**SHFL – Shiftless antiviral inhibitor of ribosomal frameshifting protein, Homo sapiens**

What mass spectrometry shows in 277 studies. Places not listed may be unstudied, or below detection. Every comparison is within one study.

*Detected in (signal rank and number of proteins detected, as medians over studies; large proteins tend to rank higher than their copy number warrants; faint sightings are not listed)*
IMR-90 cells | #1300 of 7500 (1 study)
choroid plexus organoids | #1500 of 6300 (1 study)
colorectal tumor | #1900 of 10000 (1 study)
head and neck squamous cell carcinoma tumor | #2000 of 9200 (1 study)
NB4 cells | #1300 of 3800 (1 study)
DKFZ-BT40 cells | #1700 of 5600 (1 study)
articular chondrocytes | #1900 of 7200 (1 study)
pericytes (Homo sapiens with Severe acute respiratory syndrome coronavirus 2) | #1900 of 6500 (1 study)
midbrain organoids | #1900 of 6300 (1 study)
breast tumor | #1700 of 4900 (3 studies, 1700 to 3500)
pericytes (Homo sapiens with Human immunodeficiency virus 1 with Severe acute respiratory syndrome coronavirus 2) | #2000 of 6500 (1 study)
valve interstitial cells | #2200 of 7600 (1 study)
aortic valve | #1600 of 3800 (1 study)
hepatocytes | #1700 of 4300 (6 studies, 1200 to 2400)
skin tumor | #2100 of 6500 (1 study)
dentate gyrus | #1800 of 4900 (1 study)
DKFZ-BT66 cells | #2000 of 5700 (1 study)
liver | #1800 of 4800 (15 studies, middle half 1700 to 2200)
nasal mucosa | #1700 of 4000 (1 study)
kidney | #1800 of 4500 (1 study)
cardiac fibroblasts | #1800 of 3900 (1 study)
granulosa cells | #2100 of 5700 (1 study)
primary hepatocytes | #2100 of 5400 (2 studies, 1800 to 2400)
mobilized peripheral blood CD34+ cells | #2600 of 8300 (1 study)
mesangial cells | #2400 of 6800 (1 study)
bone marrow plasma cells | #2000 of 4900 (2 studies, 1700 to 2400)
hippocampus | #2100 of 5000 (2 studies, 1100 to 3000)
MRC-5 cells | #2300 of 5900 (1 study)
dermal fibroblasts | #2200 of 5800 (7 studies, 1400 to 3400)
melanoma | #2500 of 7300 (3 studies, 680 to 4800)
pericytes | #2400 of 6500 (1 study)
pancreatic tumor | #2700 of 8200 (2 studies, 1900 to 3600)
blastocyst | #2300 of 5800 (1 study)
metastatic pancreatic ductal adenocarcinoma tumor | #2600 of 7000 (1 study)
microglia | #2700 of 7200 (1 study)
liver metastasis | #2600 of 7000 (1 study)
germinal vesicle oocytes | #2500 of 6000 (1 study)
kidney endothelial cells | #2900 of 8500 (1 study)
brain | #2400 of 5500 (2 studies, 1900 to 2900)
NCI-H929 cells | #3000 of 8500 (1 study)
liver endothelial cells | #3000 of 8400 (1 study)
synovial fibroblasts | #2500 of 6000 (1 study)
spleen | #1900 of 3200 (1 study)
lung | #2800 of 7300 (4 studies, 1900 to 4200)
MRC-5 cells (Homo sapiens with Simian adenovirus Y25 with Severe acute respiratory syndrome coronavirus 2) | #2500 of 5900 (1 study)
pancreas | #2600 of 6200 (1 study)
blood outgrowth endothelial cells | #3100 of 8300 (1 study)
MD55A3 cells | #2900 of 7700 (1 study)
BT40 cells | #2300 of 4600 (1 study)
lung endothelial cells | #3100 of 8500 (1 study)
cerebral cortex | #2700 of 6200 (2 studies, 2600 to 2700)
CD8+ CAR-T cells | #2700 of 6400 (1 study)
HFFF2 cells (Homo sapiens with Human betaherpesvirus 5) | #2800 of 6800 (1 study)
epidermis of skin equivalent | #2100 of 3700 (1 study)
leukemic stem/progenitor cells | #3100 of 7800 (1 study)
HFFF2 cells | #2900 of 6700 (1 study)
T cells | #2500 of 5300 (2 studies, 1900 to 3200)
middle temporal gyrus | #2000 of 3200 (1 study)
pancreatic neuroendocrine neoplasm | #3000 of 7000 (1 study)
VL-17A cells | #2800 of 6100 (1 study)
synovial membrane | #3000 of 7000 (1 study)
2-cell embryo | #2800 of 6100 (1 study)
brain microvascular endothelial cells | #2600 of 5300 (1 study)
SK-MEL-28 cells | #3700 of 11000 (1 study)
sensorimotor cortex | #2100 of 3200 (1 study)
entorhinal cortex | #2500 of 4800 (1 study)
T-ALL cells | #3200 of 7500 (1 study)
naive T cells | #2700 of 5400 (1 study)
mammary epithelial and breast cancer cell lines | #2400 of 4300 (1 study)
CD8+ T cell clones | #2000 of 2800 (1 study)
skin fibroblasts | #2500 of 4400 (3 studies, 410 to 2600)
HFFF-TERT fibroblasts (Homo sapiens with Human betaherpesvirus 5) | #3300 of 7800 (1 study)
MOLT-4 cells | #2900 of 6100 (1 study)
cardiac endothelial cells | #3500 of 8400 (1 study)
cancer-associated fibroblasts | #3100 of 6700 (2 studies, 2500 to 3700)
soleus muscle | #2900 of 5800 (1 study)
THP-1 cells (Homo sapiens with Mycobacterium marinum) | #2100 of 3100 (1 study)
exocrine pancreas | #3100 of 6700 (1 study)
umbilical vein endothelial cells | #2900 of 5900 (3 studies, 690 to 3700)
pleura | #2900 of 5500 (1 study)
breast | #3100 of 6600 (2 studies, 2800 to 3500)
memory T cells | #2900 of 5500 (1 study)
pancreatic islets | #2900 of 5800 (2 studies, 2800 to 3100)
iPSC-derived astrocytes (Homo sapiens with JC polyomavirus) | #3400 of 7600 (1 study)
pancreatic cancer cell lines | #2300 of 3500 (1 study)
SeAx cells | #2300 of 3500 (1 study)
esophagus | #3000 of 5900 (2 studies, 2300 to 3800)
coronary artery endothelial cells | #2800 of 4800 (2 studies, 2500 to 3000)
KM12L4a cells | #3000 of 5600 (1 study)
bone marrow mesenchymal stromal cells | #3100 of 5800 (1 study)
aortic endothelial cells | #3700 of 8600 (1 study)
prefrontal cortex | #3700 of 8500 (1 study)
brain endothelial cells | #3700 of 8500 (1 study)
MDA-MB-468 cells | #3800 of 8800 (2 studies, 3200 to 4500)
HUVEC | #3600 of 7500 (4 studies, 3000 to 5600)
cervical squamous cell carcinoma cells | #3300 of 6300 (1 study)
lung tumor | #3400 of 6800 (2 studies, 2800 to 4000)
BT-549 cells | #3500 of 7000 (1 study)
ovarian tumor | #3800 of 8100 (2 studies, 3700 to 3900)
CA1 region of hippocampus | #3100 of 5300 (1 study)
A375 cells | #3800 of 8100 (3 studies, 3600 to 6300)
adrenal gland | #3500 of 6900 (2 studies, 3000 to 4000)
meibomian gland carcinoma cells | #2600 of 3800 (1 study)
CD4+CCR6+ T cells | #3000 of 5000 (1 study)
peripheral blood mononuclear cells | #3400 of 6300 (3 studies, 3200 to 4100)
kidney tubular epithelial cells | #4100 of 9200 (1 study)
temporal cortex | #3100 of 5300 (1 study)
intestinal organoid monolayers (Homo sapiens with microbial community) | #3400 of 6300 (1 study)
tumor | #3400 of 6200 (1 study)
coronary artery smooth muscle cells | #2700 of 4000 (1 study)
low-grade serous ovarian carcinoma cell lines | #3200 of 5500 (1 study)
oral squamous cell carcinoma | #2900 of 4600 (1 study)
thoracic aorta | #3600 of 6800 (1 study)
AML cells | #3500 of 6600 (1 study)
dental pulp stem cells | #2900 of 4400 (1 study)
TIG-3 cells | #3600 of 6700 (1 study)
foreskin fibroblasts | #3000 of 4800 (1 study)
U937 cells | #2900 of 4400 (1 study)
ovarian carcinoma | #2900 of 4400 (1 study)
THP-1 macrophages | #3300 of 5600 (4 studies, 1900 to 4100)
monocyte-derived macrophages | #3300 of 5800 (3 studies, 2400 to 4600)
MEG-01 cells | #3800 of 7300 (2 studies, 3400 to 4100)
SW1990 cells | #3700 of 7000 (1 study)
A-498 cells | #3800 of 7400 (1 study)
HFFF-TERT fibroblasts (Homo sapiens with human cytomegalovirus) | #3800 of 7300 (1 study)
TEX cells | #3700 of 6800 (1 study)
osteoblasts | #3800 of 7100 (1 study)
Hs 578T cells | #3400 of 5800 (1 study)
fibroblasts (Homo sapiens with human cytomegalovirus) | #3700 of 6600 (1 study)
liver spheroids | #3500 of 5900 (1 study)
CD34+ hematopoietic stem/progenitor cells | #3800 of 7000 (1 study)
endothelial colony forming cells | #4200 of 8300 (1 study)
kidney tubulointerstitium | #3800 of 6800 (1 study)
Huh7 cells (Homo sapiens with SARS coronavirus) | #3700 of 6500 (1 study)
fibroblasts | #3600 of 6000 (4 studies, 2500 to 5200)
HepG2 cells | #4000 of 7300 (7 studies, 2100 to 5700)
perirhinal cortex | #3300 of 4900 (1 study)
T24 cells | #3600 of 5700 (1 study)
HMC3 cells | #4300 of 8200 (1 study)
JJN-3 cells | #4400 of 8400 (1 study)
astrocytes (Homo sapiens with Human immunodeficiency virus 1 with Severe acute respiratory syndrome coronavirus 2) | #3600 of 5600 (1 study)
UT-7 cells | #3700 of 5900 (1 study)
H460 cells | #3900 of 6500 (1 study)
THP-1 macrophages (Homo sapiens with Vaccinia virus) | #4200 of 7200 (1 study)
jejunal mucosa | #3900 of 6400 (1 study)
astrocytes (Homo sapiens with Severe acute respiratory syndrome coronavirus 2) | #3700 of 5600 (1 study)
astrocytes | #3700 of 5600 (1 study)
LP-1 cells | #4500 of 8100 (1 study)
iPSC-derived astrocytes | #4100 of 6900 (3 studies, 3700 to 4500)
iPSC-derived retinal pigment epithelium | #4300 of 7600 (1 study)
RC-K8 cells | #4400 of 7800 (1 study)
embryonic stem cells | #4200 of 7200 (1 study)
prostate cancer organoids | #4200 of 7100 (1 study)
Huh7 cells (Homo sapiens with MERS coronavirus) | #4100 of 6900 (1 study)
BJ-5ta cells | #4000 of 6400 (1 study)
Jurkat cells | #4200 of 6800 (3 studies, 3600 to 5300)
K562 cells | #4400 of 7600 (4 studies, 2700 to 5900)
MCF7 cells | #4200 of 6900 (1 study)
HMy2.C1R cells | #4400 of 7700 (1 study)
Panc 10.05 cells | #3700 of 5500 (1 study)
mesenchymal stem cells | #4200 of 6900 (2 studies, 4000 to 4400)
jejunal enterocytes | #4000 of 6200 (1 study)
lentoid bodies | #4700 of 8700 (1 study)
A549 cells | #4600 of 8100 (4 studies, 3900 to 5600)
SH-SY5Y cells | #4700 of 8400 (3 studies, 2100 to 5000)
MDA-MB-231 cells | #4700 of 8200 (2 studies, 3900 to 5600)
HCCLM3 cells | #4100 of 5800 (1 study)
fibroblasts (Homo sapiens with Murine respirovirus) | #4600 of 7300 (1 study)
K029A cells | #4400 of 6600 (1 study)
lymphoma cell lines | #5100 of 9100 (1 study)
PSN1 cells | #5100 of 8900 (1 study)
OCI-Ly1 cells | #4900 of 7900 (1 study)
renal proximal tubular epithelial cells | #4800 of 7500 (1 study)
liver sinusoidal endothelial cells | #4500 of 6800 (1 study)
Huh7 cells | #4800 of 7500 (2 studies, 4500 to 5000)
N/TERT-1 keratinocytes | #4600 of 6900 (1 study)
DAOY cells | #4600 of 7000 (1 study)
iPSC-derived endothelial cells | #4600 of 6700 (1 study)
hTERT RPE-1 cells | #4900 of 7800 (2 studies, 4300 to 5600)
PC-3 cells | #5000 of 7900 (2 studies, 4800 to 5200)
urothelial cells | #4900 of 7500 (1 study)
induced pluripotent stem cells | #5000 of 7900 (5 studies, 2500 to 6000)
patient-derived tumoroids | #4600 of 6600 (1 study)
H441 cells | #5000 of 7700 (2 studies, 4500 to 5500)
renal proximal tubular epithelial cells (Homo sapiens with BK polyomavirus) | #4900 of 7500 (1 study)
retinal pigment epithelium | #4800 of 7100 (1 study)
colon organoids | #5000 of 7500 (1 study)
urothelial cells (Homo sapiens with BK polyomavirus) | #5000 of 7500 (1 study)
cultured breast cell line | #4800 of 6900 (1 study)
T47D cells | #4800 of 6900 (1 study)
hippocampal graft (Homo sapiens with Mus musculus) | #5200 of 7600 (1 study)
embryoid bodies | #6200 of 9500 (1 study)
LS180 cells | #7100 of 11000 (1 study)
1321N1 cells | #7100 of 11000 (1 study)

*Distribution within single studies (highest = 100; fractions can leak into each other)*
haematopoietic and lymphoid cancer cell lines 100, skin cancer cell lines 55, kidney cancer cell lines 45, autonomic ganglia cancer cell lines 45, down to esophagus cancer cell lines 17
HCC1569 cells 100, HCC1187 cells 85, HCC70 cells 58, BT-549 cells 56, down to LCC2 cells 38
MDA-MB-157 cells 100, SUM149PT cells 61, BT-20 cells 47, MCF7 cells 44, down to T47D cells 26
MDA-MB-468 cells 100, MDA-MB-453 cells 61, HCC1937 cells 58, MDA-MB-231 cells 52, down to HCC2157 cells 32
G-361 cells 100, SK-MEL-3 cells 71, A375 cells 47, RPMI-7951 cells 40, down to SK-MEL-1 cells 17
RPMI-8402 cells 100, CCRF-SB cells 100, MOLT-14 cells 93, COG-LL-355h cells 86, down to KARPAS-45 cells 39
PLC/PRF/5 cells 100, SNU-387 cells 55, HepG2 cells 47, Hep3B cells 37, down to HLE cells 19
PLC/PRF/5 cells 100, SNU-387 cells 54, PH5CH-LTm cells 53, PH5CM-LTb1 cells 52, down to HLE cells 19

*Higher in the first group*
6 Gy irradiation (48 h) vs untreated, in PBRM1 knockout cells [human 1BR3-hTERT immortalized fibroblasts]: 1.4-fold (n=2)
gemcitabine (20 nM, 24 h) vs untreated [human A375 melanoma cells]: 1.8-fold (n=3)
interferon alpha (500 U/mL, 16 h) vs untreated, in eGFP-expressing cells [human A549 cells with doxycycline-induced expression of a V5-tagged protein]: quantified only in eGFP IFN (n=3)
influenza A virus infection (18 h) vs mock [human A549 cells]: 2.5-fold (n=3)
wild-type IFN-beta 1x vs mock [human A549 lung epithelial cells carrying an ISG15-promoter Renilla reporter (AIR cells)]: 2.3-fold (n=3)
wild-type IFN-beta 10x vs mock [human A549 lung epithelial cells carrying an ISG15-promoter Renilla reporter (AIR cells)]: 5.9-fold (n=3)
IFN-beta deltaS13 1x vs mock [human A549 lung epithelial cells carrying an ISG15-promoter Renilla reporter (AIR cells)]: 4.9-fold (n=3)
IFN-beta deltaS13 10x vs mock [human A549 lung epithelial cells carrying an ISG15-promoter Renilla reporter (AIR cells)]: 7.2-fold (n=3)
IFN-beta deltaS13 vs wild-type IFN-beta, both at 1x dose [human A549 lung epithelial cells carrying an ISG15-promoter Renilla reporter (AIR cells)]: 2.1-fold (n=3)
nsp15 H235A EndoU mutant vs wild-type SARS-CoV-2 (72 h) [human stem cell-derived lung alveolar type II epithelial cells]: 2-fold (n=3)
nsp15 K290A EndoU mutant vs wild-type SARS-CoV-2 (72 h) [human stem cell-derived lung alveolar type II epithelial cells]: 2.2-fold (n=3)
chronic granulomatous disease vs healthy [purified blood neutrophil granulocytes from humans]: 3.7-fold (n=5)
interferon gamma vs untreated [cultured human brain endothelial cells]: 2-fold (n=3)
triple-negative breast tumor vs matched adjacent non-tumor tissue [surgically resected breast tissue from patients with triple-negative breast cancer]: 1.7-fold (n=9)
ancestral SARS-CoV-2 (3 days) vs UV-inactivated ancestral virus [human Calu-3 lung adenocarcinoma cells]: 1.7-fold (n=3)
ancestral SARS-CoV-2 (3 days) vs not infected [human Calu-3 lung adenocarcinoma cells]: 1.7-fold (n=3)
alpha variant SARS-CoV-2 (3 days) vs not infected [human Calu-3 lung adenocarcinoma cells]: 1.6-fold (n=3)
ancestral SARS-CoV-2 (7 days) vs UV-inactivated ancestral virus [human Calu-3 lung adenocarcinoma cells]: 1.7-fold (n=3); this study has 2 more such comparisons
doxycycline-induced EWSR1-ERG knockdown vs untreated [human EW-3 Ewing sarcoma cells with doxycycline-inducible EWSR1-ERG shRNA]: 1.8-fold (n=3)
HSV-1 infection 36 h vs 0 h [human gingival fibroblasts cultured in vitro]: 1.5-fold (n=3)
HSV-1 infection 48 h vs 0 h [human gingival fibroblasts cultured in vitro]: 1.7-fold (n=3)
HSV-1 infection 72 h vs 0 h [human gingival fibroblasts cultured in vitro]: 2.1-fold (n=3)
USP18 knockout vs wild type, both treated with IFN [human HAP1 cells]: quantified only in KO + IFN (n=3)
IFNα2a vs untreated, in USP18 knockout [human HAP1 cells]: quantified only in KO + IFN (n=3)
gefitinib-resistant HCC827/GR vs parental HCC827 [human HCC827 lung adenocarcinoma cells]: 2.3-fold (n=3)
HCMV infection (72 h) vs mock, in wild-type cells [human HFF-1 foreskin fibroblasts]: 1.8-fold (n=4)
interferon gamma vs untreated [cultured human umbilical vein endothelial cells]: 1.6-fold (n=3)
Inflachromene (5 days) vs untreated [proliferative early-passage human IMR90 lung fibroblasts]: 1.9-fold (n=3)
serum starvation (0.01% FBS, 1 day) vs complete medium [proliferative early-passage human IMR90 lung fibroblasts]: 2.6-fold (n=3)
induced hepatocytes vs iPSCs, both control [induced hepatocytes differentiated from human iPSCs in culture vs human induced pluripotent stem cells]: 1.6-fold (n=5)
day 17 of differentiation vs day 0 [human induced pluripotent stem cells differentiated into keratinocytes in culture]: 1.7-fold (n=5)
passage 0 vs day 17 of differentiation [human induced pluripotent stem cells differentiated into keratinocytes in culture]: 3.2-fold (n=5)
apical-out suspension culture vs Matrigel culture, both in differentiation medium for 6 days [human jejunal enteroids derived from adult stem cells]: 8.1-fold (n=4)
differentiation day 3 (72 h) vs proliferating myoblasts (day -1) [immortalized human KM155C25 skeletal muscle satellite cells]: 1.4-fold (n=3)
differentiation day 4 (96 h) vs proliferating myoblasts (day -1) [immortalized human KM155C25 skeletal muscle satellite cells]: 1.6-fold (n=3)
IFNγ (250 U/ml, 48 h) vs untreated [human MD55A3 melanoma cells]: 4.5-fold (n=2)
palbociclib (7 days) vs DMSO, in serum-containing medium [human MDA-MB-231 breast cancer cells]: 2.1-fold (n=2)
palbociclib (7 days) vs DMSO, serum-free medium for the last 24 h [human MDA-MB-231 breast cancer cells]: 2-fold (n=3)
palbociclib (7 days) vs DMSO [serum-free culture medium of human MDA-MB-231 breast cancer cells]: 1.8-fold (n=3)
day 10 vs day 1 of differentiation, without IGF1 [primary human myotubes differentiated in culture from skeletal muscle myoblasts in serum-free medium]: 1.8-fold (n=4)
IFN-γ (48 h) vs no IFN-γ, both with negative control siRNA [human NCI-H1944 lung adenocarcinoma cells]: 1.5-fold (n=3)
IFN-γ (48 h) vs no IFN-γ, both with PTP4A1 siRNA [human NCI-H1944 lung adenocarcinoma cells]: 1.3-fold (n=3)
DOT1L inhibitor plus EZH2 inhibitor vs DMSO [human OCI-Ly8 diffuse large B cell lymphoma cells]: 2-fold (n=4)
BCL2 inhibitor (72 h) vs DMSO [human high-grade serous ovarian cancer cells]: 2.3-fold (n=3)
500 nM brequinar (7 days) vs DMSO [human PaTu-8902 pancreatic cancer cells]: 3.6-fold (n=3)
5 uM brequinar (7 days) vs DMSO [human PaTu-8902 pancreatic cancer cells]: 2.4-fold (n=3)
PC3 prostate cancer cells vs benign RWPE-1 cells, both in MEM [human PC3 prostate cancer cells vs human RWPE-1 benign prostate epithelial cells]: 1.6-fold (n=3)
day 3 vs day 0 of neuronal induction, 2D culture [human ReNcell neural stem cells differentiated into neurons]: 1.6-fold (n=2)
day 8 vs day 0 of neuronal induction, 2D culture [human ReNcell neural stem cells differentiated into neurons]: 2.9-fold (n=2)
day 18 vs day 0 of neuronal induction, 2D culture [human ReNcell neural stem cells differentiated into neurons]: 3.2-fold (n=2)
day 3 vs day 0 of neuronal induction, 3D culture [human ReNcell neural stem cells differentiated into neurons]: 1.6-fold (n=2)
day 8 vs day 0 of neuronal induction, 3D culture [human ReNcell neural stem cells differentiated into neurons]: 1.5-fold (n=2)
palbociclib 6 days vs 2 days [human RPE1 cells arrested in G1 with palbociclib]: 1.6-fold (n=3)
palbociclib alone (enlarged) vs palbociclib plus Torin1 for 6 days [human RPE1 cells arrested in G1 with palbociclib]: 1.3-fold (n=3)
10 µM TBBPA vs DMSO (8 days) [in vitro differentiated human SGBS adipocytes]: 1.6-fold (n=4)
FT671 vs DMSO, undifferentiated [human SH-SY5Y neuroblastoma cells]: quantified only in Undiff FT671 (n=3)
differentiation for 10 days vs undifferentiated, wild type [human SH-SY5Y neuroblastoma cells]: 1.7-fold (n=3)
500 nM decitabine vs untreated [human SKOV3-IP1 ovarian cancer cells]: 4.1-fold (n=3)
40 nM bis-HTE-dd-cGAMP for 18 h vs untreated [human THP-1 monocytic cells]: 4.5-fold (n=4)
tRNALeu(TAA) transfection vs no tRNA, both with 100 nM camptothecin [human TOV-112D ovarian cancer cells treated with transfection reagent]: 8.3-fold (n=3)
aging vs control [human WI-38 fibroblast cells]: 2.1-fold

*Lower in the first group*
22Rv1 prostate cancer cells vs benign RWPE-1 cells, both in MEM [human 22Rv1 prostate cancer cells vs human RWPE-1 benign prostate epithelial cells]: quantified only in RWPE-1 MEM (n=3)
adrenocortical tumour vs normal adrenal tissue [adrenal gland tissue from children]: 1.5-fold (n=32)
embryoid body differentiation vs undifferentiated stem cells [embryoid bodies differentiated from human H9 embryonic stem cells vs human H9 embryonic stem cells]: 1.4-fold (n=3)
p53 signature vs FOXJ1-negative epithelium [laser-microdissected epithelial cells from human fallopian tube lesions and high-grade serous carcinoma]: 1.7-fold (n=5)
invasive carcinoma vs FOXJ1-negative epithelium [laser-microdissected epithelial cells from human fallopian tube lesions and high-grade serous carcinoma]: 1.8-fold (n=6)
cerebral amyloid angiopathy vs non-demented controls (Braak 0-3) [frontal cortex tissue homogenates from human donors]: 1.5-fold (n=5)
BRG1 knockout after 8 months vs early time point [human HCT116 colorectal cancer cells]: 2.4-fold (n=2)
day 7 of neuronal induction vs undifferentiated iPSCs [human iPSC-derived cells carrying doxycycline-inducible NGN2, cultured feeder-free]: quantified only in iPSC (n=3)
iPSC 201B7 vs parental dermal fibroblasts [human induced pluripotent stem cells 201B7 vs human dermal fibroblasts HDF1388 in culture]: 3.2-fold (n=3)
HSV-1 (MOI 1, 5 days) vs mock infection [human iPSC-derived (KOLF2.1J) neurons differentiated for 21 days]: 1.9-fold (n=3)
PUM2 siRNA vs non-targeting siRNA [human KGN granulosa tumor cells]: 2-fold (n=3)
hepatocellular carcinoma tumor vs adjacent non-tumor tissue [liver tissue from patients with hepatocellular carcinoma]: 1.5-fold (n=124)
lymphocyte-rich hepatocellular carcinoma vs adjacent normal tissue [formalin-fixed paraffin-embedded liver tissue from patients with hepatocellular carcinoma]: 1.6-fold (n=13)
IGF1 supplementation vs none, day 3 of differentiation [primary human myotubes differentiated in culture from skeletal muscle myoblasts in serum-free medium]: 1.9-fold (n=4)
IGF1 supplementation vs none, day 5 of differentiation [primary human myotubes differentiated in culture from skeletal muscle myoblasts in serum-free medium]: 1.9-fold (n=4)
IGF1 supplementation vs none, day 10 of differentiation [primary human myotubes differentiated in culture from skeletal muscle myoblasts in serum-free medium]: 1.7-fold (n=4)
JNJ-64619178 plus indisulam (96 h) vs DMSO [human PSN1 pancreatic cancer cells]: 1.8-fold (n=8)
GPX1 shRNA knockdown vs non-targeting control shRNA [human T-5H-FC#1 myxoid liposarcoma model cells transduced with lentiviral shRNA, grown as adherent monolayer cultures]: 2.6-fold (n=3)
TBXT-inhibiting DARPin D4 vs control DARPin E3_5, both with non-targeting sgRNA [human UM-Chor1 chordoma cells expressing Cas9]: 2.3-fold (n=3)
TBXT-inhibiting DARPin D4 vs control DARPin E3_5, both with IGFBP3 knockout [human UM-Chor1 chordoma cells expressing Cas9]: 1.8-fold (n=3)
stage T2-T3 grade 3 vs stage Ta grade 1 tumours [urothelial bladder cancer tissue from patients]: 4-fold (n=6)

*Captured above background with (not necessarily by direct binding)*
anti-HTT antibody pull-down vs anti-GFP antibody pull-down [anti-immunoprecipitates from human iPSC-derived striatal neurons]: 2.5-fold (n=12)

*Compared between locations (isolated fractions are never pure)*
nucleus vs cytosol, resting cells [Homo sapiens CD4+ T cells]: 2.1-fold lower (n=3)
membrane/organelle fraction vs cytosol, resting cells [Homo sapiens CD4+ T cells]: 1.9-fold lower (n=3)
HepG2 cells vs PH5CH hepatocytes [Homo sapiens]: 2-fold higher (n=3)
HUVECs vs iPSCs [Homo sapiens]: 3.2-fold higher (n=3)
whole adipose tissue vs stromal vascular fraction [Homo sapiens]: 2.7-fold higher (n=7)